ZEAMMB73_Zm00001d030216 Triosephosphate isomerase cytosolic in Zea mays

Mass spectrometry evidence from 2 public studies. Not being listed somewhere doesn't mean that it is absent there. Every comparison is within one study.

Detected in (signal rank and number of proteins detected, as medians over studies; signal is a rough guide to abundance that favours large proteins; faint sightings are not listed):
- callus; rank 410 of 1400 (1 study)
- embryo; rank 660 of 1700 (1 study)

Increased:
- callus induced in culture from immature zygotic embryos of maize Tuxpeño VS-535 vs immature zygotic embryos of maize Tuxpeño VS-535; callus induced from immature embryo (one month) vs immature embryo: 2× (n=3)
- mature zygotic embryos of maize Tuxpeño VS-535 vs immature zygotic embryos of maize Tuxpeño VS-535; mature embryo vs immature embryo: 1.6× (n=3)
- leaves of drought-tolerant popcorn inbred line L71 (Zea mays var. everta); water stress vs well-watered: 2.6× (n=3)